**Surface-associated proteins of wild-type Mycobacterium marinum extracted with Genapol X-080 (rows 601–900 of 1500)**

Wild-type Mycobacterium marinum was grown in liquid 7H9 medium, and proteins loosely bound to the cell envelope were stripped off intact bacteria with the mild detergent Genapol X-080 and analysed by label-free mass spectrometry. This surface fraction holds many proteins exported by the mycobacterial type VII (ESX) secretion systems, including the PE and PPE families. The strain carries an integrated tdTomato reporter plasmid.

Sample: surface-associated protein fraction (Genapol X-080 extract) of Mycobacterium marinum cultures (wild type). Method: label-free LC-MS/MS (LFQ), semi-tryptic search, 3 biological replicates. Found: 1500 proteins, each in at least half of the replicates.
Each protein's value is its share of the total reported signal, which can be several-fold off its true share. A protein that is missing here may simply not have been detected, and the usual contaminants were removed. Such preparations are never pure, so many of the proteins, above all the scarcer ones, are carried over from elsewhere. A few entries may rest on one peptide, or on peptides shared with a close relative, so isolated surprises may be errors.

601. MMAR_1239 (Transcriptional regulatory protein (Probably TetR-family)) [B2HDY1]; 90 ppm
602. ribBA (Riboflavin biosynthesis protein RibBA) [B2HP67]; 90 ppm
603. dacC (Penicillin-binding protein DacC) [B2HDT4]; 90 ppm, found in 2 of 3
604. ilvE (Branched-chain-amino-acid aminotransferase) [B2HGX9]; 90 ppm
605. MMAR_0343 (Zinc-dependent alcohol dehydrogenase) [B2HLR1]; 89 ppm
606. serC (Phosphoserine aminotransferase) [B2HF89]; 89 ppm
607. MMAR_2825 (Conserved protein) [B2HDC8]; 89 ppm
608. esxP (ESAT-6-like protein) [B2HDH6]; 88 ppm
609. mak (Maltokinase) [B2HLP4]; 88 ppm
610. ilvG (acetolactate synthase) [B2HSW6]; 88 ppm
611. purC (Phosphoribosylaminoimidazole-succinocarboxamide synthase) [B2HH58]; 88 ppm
612. rplC (Large ribosomal subunit protein uL3) [B2HSN1]; 88 ppm
613. MMAR_4995 (PE-PGRS family protein) [B2HHZ9]; 87 ppm
614. MMAR_0685 (PPE family protein) [B2HPW7]; 87 ppm
615. MMAR_5216 (Conserved hypothetical secreted protein) [B2HKC4]; 87 ppm
616. guaB1 (GMP reductase) [B2HSY5]; 87 ppm
617. MMAR_5444 (Conserved membrane protein) [B2HMT2]; 87 ppm
618. MMAR_5349 (Band 7 domain-containing protein) [B2HMI4]; 87 ppm
619. gyrB (DNA gyrase subunit B) [B2HI50]; 87 ppm
620. MMAR_2730 (Oxidoreductase) [B2HD35]; 87 ppm
621. nat (Arylamine N-acetyltransferase Nat) [B2HIZ6]; 87 ppm
622. fadE25_2 (Acyl-CoA dehydrogenase FadE25_2) [B2HJF0]; 86 ppm
623. MMAR_2083 (Conserved protein) [B2HM69]; 86 ppm
624. birA (biotin--[biotin carboxyl-carrier protein] ligase) [B2HEK8]; 86 ppm
625. MMAR_4416 (Conserved hypothetical secreted protein) [B2HDD9]; 86 ppm
626. purH (Bifunctional purine biosynthesis protein PurH) [B2HEC3]; 86 ppm
627. cysK1 (Cysteine synthase) [B2HL85]; 86 ppm
628. MMAR_4541 (Magnesium chelatase) [B2HEC2]; 85 ppm
629. MMAR_2937 (Conserved protein) [B2HE96]; 85 ppm
630. MMAR_3527 (ABM domain-containing protein) [B2HK04]; 85 ppm
631. MMAR_0746 (Tuberculin related peptide) [B2HQN6]; 85 ppm
632. fadA4 (Probable acetyl-CoA acetyltransferase) [B2HQJ0]; 85 ppm
633. ssp (Protease iv, Ssp) [B2HCU2]; 85 ppm
634. fecB (FEIII-dicitrate-binding periplasmic lipoprotein FecB) [B2HHG8]; 85 ppm
635. ctaD (Cytochrome c oxidase subunit 1) [B2HHG9]; 84 ppm
636. mapB (Methionine aminopeptidase) [B2HJQ5]; 83 ppm
637. rplW (Large ribosomal subunit protein uL23) [B2HSN3]; 83 ppm
638. lepB (Signal peptidase I) [B2HJL8]; 83 ppm
639. MMAR_2089 (Conserved protein) [B2HM75]; 82 ppm
640. MMAR_5442 (ESX-1 secretion-associated protein EspH) [B2HMT0]; 82 ppm
641. MMAR_2995 (Conserved hypothetical transmembrane protein) [B2HF15]; 82 ppm
642. rpsM (Small ribosomal subunit protein uS13) [B2HCX1]; 82 ppm
643. ggtB (Glutathione hydrolase proenzyme) [B2HMA9]; 82 ppm
644. rne (Ribonuclease E) [B2HMG4]; 82 ppm
645. nuoB (NADH-quinone oxidoreductase subunit B) [B2HGE7]; 81 ppm
646. purM (Phosphoribosylformylglycinamidine cyclo-ligase) [B2HH29]; 81 ppm
647. bfrA (Bacterioferritin) [B2HD66]; 81 ppm
648. fadD6 (Fatty-acid-CoA ligase FadD6) [B2HS62]; 81 ppm
649. MMAR_3752 (Conserved protein) [B2HME8]; 81 ppm
650. MMAR_0872 (Thioredoxin protein (Thiol-disulfide interchange protein)) [B2HRL7]; 81 ppm
651. MMAR_3435 (Conserved hypothetical membrane protein) [B2HIV3]; 80 ppm
652. MMAR_0344 (Conserved protein) [B2HLR2]; 80 ppm
653. MMAR_3581 (PE-PGRS family protein) [B2HL21]; 80 ppm
654. guaA (GMP synthase [glutamine-hydrolyzing]) [B2HDP0]; 80 ppm
655. MMAR_5352 (Oxidoreductase) [B2HMI7]; 80 ppm
656. MMAR_0153 (SnoaL-like domain-containing protein) [B2HJF4]; 80 ppm
657. fadB4 (NADPH quinone oxidoreductase FadB4) [B2HGG3]; 79 ppm
658. MMAR_0059 (Transcriptional regulatory protein) [B2HIA4]; 78 ppm
659. eccD5 (ESX-5 secretion system protein EccD5) [B2HSU6]; 78 ppm
660. MMAR_5484 (Conserved protein) [B2HNT5]; 78 ppm
661. MMAR_2692 (Trypsin) [B2HSW1]; 78 ppm
662. MMAR_2346 (Conserved hypothetical dioxygenase) [B2HQ52]; 77 ppm
663. MMAR_2623 (Conserved short-chain dehydrogenase) [B2HSP5]; 77 ppm
664. MMAR_0007 (Conserved hypothetical membrane protein) [B2HI52]; 77 ppm
665. hisE (Phosphoribosyl-ATP pyrophosphatase) [B2HFX5]; 77 ppm
666. MMAR_0513 (Uncharacterized protein) [B2HN38]; 76 ppm
667. fadD29 (4-hydroxyphenylalkanoate adenylyltransferase) [B2HIL4]; 76 ppm
668. MMAR_1638 (NADPH-dependent FMN reductase-like domain-containing protein) [B2HHF6]; 76 ppm
669. gatA (Glutamyl-tRNA(Gln) amidotransferase subunit A) [B2HIF7]; 76 ppm
670. ftsY (Signal recognition particle receptor FtsY) [B2HJJ9]; 76 ppm
671. clpX (ATP-dependent Clp protease ATP-binding subunit ClpX) [B2HNG2]; 76 ppm
672. MMAR_3730 (Conserved hypothetical transglutaminase-like protein) [B2HMC6]; 75 ppm
673. rpfA (Resuscitation-promoting factor RpfA) [B2HFA6]; 75 ppm
674. MMAR_1370 (endopeptidase La) [B2HFI4]; 75 ppm
675. ppm1B (Bifunctional apolipoprotein N-acyltransferase/polyprenol monophosphomannose synthase) [B2HF47]; 74 ppm
676. amiC_2 (amidase) [B2HHV8]; 74 ppm
677. MMAR_2427 (Conserved hypothetical membrane protein) [B2HQZ1]; 74 ppm
678. MMAR_4645 (Conserved protein) [B2HF86]; 74 ppm
679. MMAR_4692 (Conserved hypothetical secreted protein) [B2HFD4]; 74 ppm
680. MMAR_5350 (Transcription elongation factor GreA/GreB C-terminal domain-containing protein) [B2HMI5]; 74 ppm
681. trxB2 (Thioredoxin reductase) [B2HNS8]; 74 ppm
682. proA (Gamma-glutamyl phosphate reductase) [B2HME9]; 74 ppm
683. MMAR_0106 ((R)-hydratase) [B2HJA8]; 73 ppm
684. ssb (Single-stranded DNA-binding protein) [B2HIB8]; 73 ppm
685. adh (NADP-dependent alcohol dehydrogenase C) [B2HHG7]; 73 ppm
686. rplS (Large ribosomal subunit protein bL19) [B2HJL7]; 72 ppm
687. phoT (Phosphate-transport ATP-binding protein ABC transporter, PhoT) [B2HH09]; 72 ppm
688. MMAR_1952 (Short-chain type dehydrogenase/reductase) [B2HKY1]; 72 ppm
689. gpmA (2,3-bisphosphoglycerate-dependent phosphoglycerate mutase) [B2HQV4]; 72 ppm
690. MMAR_2993 (Conserved membrane protein) [B2HF13]; 71 ppm
691. MMAR_0625 (PE-PGRS family protein) [B2HPR0]; 71 ppm
692. dnaJ2 [B2HM79]; 71 ppm
693. ephA (Epoxide hydrolase EphA) [B2HJ55]; 71 ppm
694. MMAR_0254 (Ketoacyl reductase) [B2HKL7]; 71 ppm
695. gcvH (Glycine cleavage system H protein) [B2HSX2]; 71 ppm
696. MMAR_1766 (Methyltransferase) [B2HIM1]; 71 ppm
697. sepF (Cell division protein SepF) [B2HGR0]; 71 ppm
698. MMAR_4884 (phosphoserine phosphatase) [B2HH33]; 70 ppm
699. mycP3 (Membrane-anchored mycosin MycP3) [B2HNX2]; 70 ppm
700. ftsQ (Cell division protein FtsQ) [B2HGR4]; 70 ppm
701. MMAR_4207 (Conserved hypothetical membrane protein) [B2HS37]; 70 ppm
702. MMAR_2406 (Cyanophycin synthetase) [B2HQB3]; 70 ppm
703. MMAR_5159 (Membrane-associated serine protease) [B2HK68]; 70 ppm
704. MMAR_5252 (Oxidoreductase) [B2HLC5]; 70 ppm
705. MMAR_4570 (Putative S-adenosyl-L-methionine-dependent methyltransferase MMAR_4570) [B2HEF0]; 70 ppm
706. MMAR_4560 (PE-PGRS family protein) [B2HEE1]; 69 ppm
707. fbiA (Phosphoenolpyruvate transferase) [B2HEN2]; 69 ppm
708. fusA2 (Elongation factor G-like protein) [B2HLN9]; 69 ppm
709. gloB (Glyoxalase II, GloB) [B2HSG3]; 69 ppm
710. ychF (Ribosome-binding ATPase YchF) [B2HT39]; 69 ppm
711. cfp29 (Type 1 encapsulin shell protein) [B2HH42]; 68 ppm
712. bioB (Biotin synthase) [B2HQ93]; 68 ppm
713. MMAR_1757 (Conserved hypothetical membrane protein) [B2HIL2]; 68 ppm
714. MMAR_3835 (Diacylglycerol O-acyltransferase) [B2HNJ2]; 68 ppm
715. lpqQ (Lipoprotein LpqQ) [B2HFH6]; 68 ppm
716. hisC (Histidinol-phosphate aminotransferase) [B2HQA3]; 67 ppm
717. rnc (Ribonuclease 3) [B2HJJ5]; 67 ppm
718. MMAR_5014 (Gamma carbonic anhydrase family protein) [B2HI18]; 67 ppm
719. MMAR_0605 (Conserved protein) [B2HP25]; 66 ppm
720. topA (DNA topoisomerase 1) [B2HJ79]; 66 ppm
721. dacB1 (D-alanyl-D-alanine carboxypeptidase DacB1) [B2HJ68]; 66 ppm
722. echA9 (3-hydroxyisobutyryl-CoA hydrolase) [B2HT81]; 66 ppm
723. aroC (Chorismate synthase) [B2HNC6]; 66 ppm
724. carA (Carbamoyl phosphate synthase small chain) [B2HP43]; 66 ppm
725. MMAR_0741 (Transmembrane protein) [B2HQN1]; 66 ppm
726. MMAR_1486 (Two-component system response regulator) [B2HGF1]; 66 ppm
727. MMAR_4940 (Conserved protein) [B2HHU4]; 65 ppm
728. MMAR_2018 (DUF3710 domain-containing protein) [B2HM04]; 65 ppm
729. fba (Fructose-bisphosphate aldolase) [B2HPV3]; 65 ppm
730. MMAR_4171 (non-specific serine/threonine protein kinase) [B2HRE7]; 65 ppm
731. MMAR_3233 (Conserved hypothetical secreted protein) [B2HGV6]; 65 ppm
732. rplF (Large ribosomal subunit protein uL6) [B2HCT6]; 65 ppm
733. opcA (OXPP cycle protein OpcA) [B2HP96]; 64 ppm
734. ppiB (Peptidyl-prolyl cis-trans isomerase) [B2HN77]; 64 ppm
735. MMAR_3248 (Conserved protein) [B2HGX2]; 64 ppm
736. zwf1 (Glucose-6-phosphate 1-dehydrogenase) [B2HT25]; 64 ppm
737. mprA (Mycobacterial persistence regulator MprA) [B2HEB0]; 64 ppm
738. fprA_1 (ferredoxin--NADP(+) reductase) [B2HGJ1]; 64 ppm
739. dnaJ (Chaperone protein DnaJ) [B2HPS3]; 64 ppm
740. cut5 (Cutinase, Cut5) [B2HLC4]; 63 ppm
741. MMAR_1369 (Hydrolase) [B2HFI3]; 63 ppm
742. secE2 (Protein transport protein SecE2) [B2HPT6]; 63 ppm
743. MMAR_4278 (PE-PGRS family protein) [B2HSA9]; 63 ppm
744. tesB2 (Acyl-CoA thioesterase 2) [B2HN47]; 63 ppm
745. MMAR_2762 (Carboxymuconolactone decarboxylase-like domain-containing protein) [B2HD67]; 63 ppm
746. MMAR_3109 (Dehydrogenase) [B2HFY0]; 63 ppm
747. MMAR_3122 (Conserved protein) [B2HFZ3]; 63 ppm
748. rpsI (Small ribosomal subunit protein uS9) [B2HCZ1]; 63 ppm
749. adhE2 (Zinc-dependent alcohol dehydrogenase AdhE2) [B2HHS8]; 63 ppm
750. crtB (Phytoene synthase, CrtB) [B2HG99]; 62 ppm
751. ompA (Outer membrane protein a OmpA) [B2HF78]; 62 ppm
752. MMAR_2900 (Iron-regulated elongation factor tu Tuf-like protein) [B2HE60]; 62 ppm
753. MMAR_2041 (Methyltransferase) [B2HM26]; 62 ppm
754. rplO (Large ribosomal subunit protein uL15) [B2HCU0]; 62 ppm
755. MMAR_2612 (Conserved transmembrane ATP-binding protein ABC transporter) [B2HS28]; 62 ppm
756. MMAR_4394 (Conserved hypothetical transmembrane protein) [B2HT80]; 62 ppm
757. MMAR_5438 (Conserved hypothetical regulatory protein) [B2HMS6]; 62 ppm
758. MMAR_2213 (Transcriptional regulatory protein) [B2HP58]; 61 ppm
759. glgP (glycogen phosphorylase) [B2HQI5]; 61 ppm
760. MMAR_0022 (Conserved protein) [B2HI67]; 61 ppm
761. MMAR_0884 (Conserved hypothetical membrane protein) [B2HRM9]; 61 ppm
762. hisF (Imidazole glycerol phosphate synthase subunit HisF) [B2HQA8]; 61 ppm
763. MMAR_4217 (Putative O-methyltransferase MMAR_4217) [B2HS47]; 61 ppm
764. MMAR_5387 (Conserved hypothetical membrane protein) [B2HMM2]; 60 ppm
765. qor_1 (Quinone reductase, Qor_1) [B2HK39]; 60 ppm
766. MMAR_2086 (Oxidoreductase) [B2HM72]; 60 ppm
767. cynS (Cyanate hydratase) [B2HSF9]; 60 ppm, found in 2 of 3
768. MMAR_0545 (PPE family protein, PPE4) [B2HNW7]; 60 ppm
769. pepQ (Cytoplasmic peptidase PepQ) [B2HND1]; 60 ppm, found in 2 of 3
770. phoY1 (Phosphate-specific transport system accessory protein PhoU) [B2HDX1]; 60 ppm
771. fadE24 (Acyl-CoA dehydrogenase FadE24) [B2HGH5]; 59 ppm
772. MMAR_2632 (Conserved membrane protein) [B2HSQ4]; 59 ppm
773. MMAR_4770 (Oxidase) [B2HG62]; 59 ppm
774. dapE (Succinyl-diaminopimelate desuccinylase) [B2HS65]; 59 ppm
775. MMAR_2575 (PE-PGRS family protein) [B2HRZ1]; 59 ppm
776. fadE23 (Acyl-CoA dehydrogenase FadE23) [B2HGH4]; 59 ppm
777. MMAR_5091 (Heme oxygenase (mycobilin-producing)) [B2HJ32]; 59 ppm
778. fadD22 (p-hydroxybenzoic acid--AMP ligase FadD22) [B2HIL6]; 59 ppm
779. MMAR_0419 (Conserved Mce associated transmembrane protein) [B2HMU7]; 59 ppm
780. MMAR_1183 (Methyltransferase) [B2HDS5]; 58 ppm
781. MMAR_1165 (histidine kinase) [B2HDQ7]; 58 ppm
782. lppZ (Conserved lipoprotein LppZ) [B2HIG1]; 58 ppm
783. MMAR_2044 (Conserved hypothetical membrane protein) [B2HM29]; 58 ppm
784. nusA (Transcription termination/antitermination protein NusA) [B2HKS0]; 58 ppm
785. rplU (Large ribosomal subunit protein bL21) [B2HMG3]; 57 ppm
786. MMAR_1758 (Ketoreductase) [B2HIL3]; 57 ppm
787. MMAR_4234 (Conserved hypothetical membrane protein) [B2HS64]; 57 ppm
788. prsA (Ribose-phosphate pyrophosphokinase) [B2HDJ1]; 57 ppm
789. MMAR_3326 (PE-PGRS family protein) [B2HHQ4]; 56 ppm
790. MMAR_1465 (Uncharacterized protein) [B2HGD1]; 56 ppm
791. MMAR_2266 (Conserved protein) [B2HPB1]; 56 ppm
792. lpqI (beta-N-acetylhexosaminidase) [B2HN24]; 55 ppm
793. MMAR_2610 (Putative succinate-semialdehyde dehydrogenase [NADP(+)] 2) [B2HS26]; 55 ppm
794. MMAR_5307 (PE-PGRS family protein) [B2HLH9]; 55 ppm, found in 2 of 3
795. esxN_4 (ESAT-6-like protein) [B2HL99]; 55 ppm
796. ilvB1_3 (acetolactate synthase) [B2HQ38]; 55 ppm
797. MMAR_4644 (Conserved hypothetical exported protein) [B2HF85]; 55 ppm
798. MMAR_5333 (Aminotransferase) [B2HLK5]; 55 ppm
799. argH (Argininosuccinate lyase) [B2HR33]; 55 ppm
800. MMAR_5168 (Anion transporter ATPase) [B2HK77]; 55 ppm
801. pknF_1 (non-specific serine/threonine protein kinase) [B2HQB5]; 55 ppm
802. MMAR_2729 (Oxidoreductase) [B2HD34]; 55 ppm
803. mce3C_1 (MCE-family protein, Mce3C_1) [B2HQG8]; 55 ppm
804. ppsB (Phenolpthiocerol synthesis type-I polyketide synthase PpsB) [B2HIN0]; 55 ppm
805. MMAR_3559 (Luciferase-like domain-containing protein) [B2HK34]; 54 ppm
806. MMAR_1538 (PE family protein, PE26) [B2HGK3]; 54 ppm
807. pknB (Serine/threonine-protein kinase PknB) [B2HI61]; 54 ppm
808. gpm_1 (Phosphoglycerate mutase, Gpm_1) [B2HME3]; 54 ppm
809. MMAR_1587 (Lysine N-acyltransferase MbtK) [B2HHA7]; 54 ppm
810. MMAR_2656 (PE-PGRS family protein, PE_PGRS50) [B2HSS6]; 54 ppm
811. MMAR_1600 (Conserved hypothetical secreted protein) [B2HHB9]; 54 ppm
812. MMAR_4195 (Short-chain type dehydrogenase/reductase) [B2HRH2]; 54 ppm
813. MMAR_3685 (Antitoxin VapB) [B2HM81]; 54 ppm
814. MMAR_1574 (DUF4267 domain-containing protein) [B2HH94]; 53 ppm
815. MMAR_4943 (Conserved membrane protein) [B2HHU7]; 53 ppm
816. MMAR_1161 (PE-PGRS family protein) [B2HDQ3]; 53 ppm
817. argJ (Arginine biosynthesis bifunctional protein ArgJ) [B2HR27]; 53 ppm
818. MMAR_5306 (PE-PGRS family protein) [B2HLH8]; 53 ppm
819. tex (Transcriptional accessory protein Tex) [B2HS01]; 53 ppm
820. tsaD (tRNA N6-adenosine threonylcarbamoyltransferase) [B2HD08]; 53 ppm, found in 2 of 3
821. def (Peptide deformylase) [B2HQN4]; 53 ppm
822. amiA1 (N-acyl-L-amino acid amidohydrolase AmiA1) [B2HDW3]; 53 ppm
823. MMAR_1008 (Conserved hypothetical membrane protein) [B2HSK7]; 53 ppm
824. MMAR_2122 (ABC-type dipeptide transport system, periplasmic component) [B2HN74]; 52 ppm
825. MMAR_3670 (Uncharacterized protein) [B2HLB0]; 52 ppm
826. cyp147G1 (Cytochrome P450 147G1 Cyp147G1) [B2HE89]; 52 ppm
827. grcC1 (Polyprenyl diphosphate synthetase, GrcC1) [B2HRQ6]; 52 ppm
828. gmk (Guanylate kinase) [B2HP47]; 52 ppm
829. MMAR_1353 (TIGR02569 family protein) [B2HEV5]; 52 ppm
830. glpX (Fructose-1,6-bisphosphatase) [B2HT53]; 52 ppm
831. fadE22 (Acyl-CoA dehydrogenase FadE22) [B2HHE3]; 52 ppm
832. MMAR_0617 (Conserved protein) [B2HP37]; 51 ppm
833. fadE34_1 (Acyl-CoA dehydrogenase FadE34_1) [B2HKY2]; 51 ppm
834. cycA (D-serine/D-alanine/glycine transporter, CycA) [B2HCX7]; 51 ppm
835. rplE (Large ribosomal subunit protein uL5) [B2HCT3]; 51 ppm
836. MMAR_4397 (Conserved hypothetical transmembrane protein) [B2HT83]; 51 ppm
837. MMAR_0021 (FHA domain-containing protein FhaB) [B2HI66]; 51 ppm
838. MMAR_2031 (Conserved protein) [B2HM17]; 51 ppm
839. MMAR_4224 (PE-PGRS family protein) [B2HS54]; 51 ppm
840. MMAR_5303 (Conserved hypothetical membrane protein) [B2HLH5]; 51 ppm
841. fdxC (Ferredoxin) [B2HSA5]; 51 ppm
842. lppW (Conserved alanine rich lipoprotein LppW) [B2HJL6]; 51 ppm
843. fadD31 (Acyl-AMP synthetase) [B2HDZ5]; 51 ppm
844. rpsG (Small ribosomal subunit protein uS7) [B2HSL1]; 50 ppm
845. MMAR_4673 (Conserved protein) [B2HFB5]; 50 ppm
846. MMAR_3731 (DUF403 domain-containing protein) [B2HMC7]; 50 ppm
847. MMAR_2014 (Conserved hypothetical secreted protein) [B2HM00]; 50 ppm, found in 2 of 3
848. MMAR_2479 (UPF0434 protein MMAR_2479) [B2HR43]; 50 ppm
849. mshC (L-cysteine:1D-myo-inositol 2-amino-2-deoxy-alpha-D-glucopyranoside ligase) [B2HFY1]; 50 ppm
850. MMAR_3508 (Conserved hypothetical secreted protein) [B2HJY5]; 50 ppm, found in 2 of 3
851. rfbE (O-antigen/lipopolysaccharide transport ATP-binding protein ABC transporter RfbE) [B2HLK8]; 50 ppm
852. MMAR_4321 (PE family protein) [B2HT06]; 50 ppm
853. MMAR_2403 (Deacylase) [B2HQB0]; 50 ppm
854. cyp164A3 (Cytochrome P450 164A3 Cyp164A3) [B2HLE0]; 50 ppm
855. MMAR_2108 (Conserved protein) [B2HN60]; 50 ppm
856. MMAR_0883 (Conserved membrane protein) [B2HRM8]; 50 ppm
857. purL (Phosphoribosylformylglycinamidine synthase subunit PurL) [B2HH37]; 50 ppm
858. rphA (Ribonuclease PH) [B2HQF7]; 49 ppm
859. pheS (Phenylalanine--tRNA ligase alpha subunit) [B2HR20]; 49 ppm
860. ribH (6,7-dimethyl-8-ribityllumazine synthase) [B2HP68]; 49 ppm
861. MMAR_0368 (Peptide synthetase Nrp (Peptide synthase)) [B2HLT6]; 49 ppm
862. tatA (Sec-independent protein translocase protein TatA) [B2HFV1]; 49 ppm, found in 2 of 3
863. MMAR_4619 (Conserved protein) [B2HEJ7]; 49 ppm
864. fadE18_1 (Acyl-CoA dehydrogenase FadE18_1) [B2HKY3]; 49 ppm
865. glnH (Glutamine-binding lipoprotein GlnH) [B2HPZ6]; 49 ppm
866. MMAR_2967 (Uncharacterized protein) [B2HEY7]; 49 ppm
867. MMAR_4474 (Conserved membrane protein) [B2HDJ6]; 49 ppm
868. metS (Methionine--tRNA ligase) [B2HDK3]; 48 ppm
869. MMAR_3443 (PPE family protein, PPE61_1) [B2HIW1]; 48 ppm
870. MMAR_2165 (Transglutaminase family protein) [B2HNB6]; 48 ppm
871. MMAR_4084 (Corrinoid adenosyltransferase) [B2HQJ9]; 48 ppm
872. sixA (Phosphohistidine phosphatase SixA) [B2HRC0]; 48 ppm
873. rmlD (dTDP-4-dehydrorhamnose reductase) [B2HEM6]; 48 ppm
874. rplB (Large ribosomal subunit protein uL2) [B2HSN4]; 47 ppm
875. pfkA (ATP-dependent 6-phosphofructokinase) [B2HIF8]; 47 ppm, found in 2 of 3
876. aroB (3-dehydroquinate synthase) [B2HNC8]; 47 ppm
877. gcvT (Aminomethyltransferase) [B2HGY0]; 47 ppm
878. MMAR_4878 (GCVT N-terminal domain-containing protein) [B2HH27]; 47 ppm
879. MMAR_3297 (Exported protease) [B2HHM5]; 47 ppm
880. MMAR_3188 (Pyridoxal phosphate homeostasis protein) [B2HGR1]; 46 ppm
881. fabH (Mycobacterial beta-ketoacyl-[acyl-carrier-protein] synthase III) [B2HRM4]; 46 ppm
882. MMAR_4351 (Conserved hypothetical alanine and proline rich protein) [B2HT37]; 46 ppm
883. MMAR_2184 (Amino acid decarboxylase) [B2HND5]; 46 ppm
884. mce3B_1 (MCE-family protein Mce3B_1) [B2HQG7]; 46 ppm, found in 2 of 3
885. MMAR_0051 (TIGR03084 family protein) [B2HI96]; 46 ppm
886. MMAR_4359 (Cholesterol dehydrogenase) [B2HT45]; 46 ppm
887. lipD (Lipase LipD) [B2HDD1]; 46 ppm
888. gltD (NADH-dependent glutamate synthase (Small subunit) GltD) [B2HMQ0]; 46 ppm
889. MMAR_1713 (Conserved protein) [B2HIG8]; 46 ppm
890. rpiB (Ribose-5-phosphate isomerase) [B2HNH0]; 46 ppm
891. glpD2 (Glycerol-3-phosphate dehydrogenase) [B2HDW7]; 46 ppm
892. MMAR_4361 (Haemophore haem-binding domain-containing protein) [B2HT47]; 46 ppm
893. MMAR_1602 (Oxidoreductase GMC-type) [B2HHC1]; 45 ppm
894. gabT (4-aminobutyrate aminotransferase) [B2HN70]; 45 ppm
895. mpa (Proteasome-associated ATPase) [B2HFW2]; 45 ppm
896. MMAR_0036 (DNA-binding protein) [B2HI81]; 45 ppm
897. MMAR_0053 (UPF0301 protein MMAR_0053) [B2HI98]; 45 ppm
898. MMAR_0823 (Conserved transmembrane protein) [B2HQW3]; 45 ppm
899. devB (6-phosphogluconolactonase) [B2HP95]; 45 ppm
900. MMAR_5099 (PE-PGRS family protein) [B2HJ40]; 45 ppm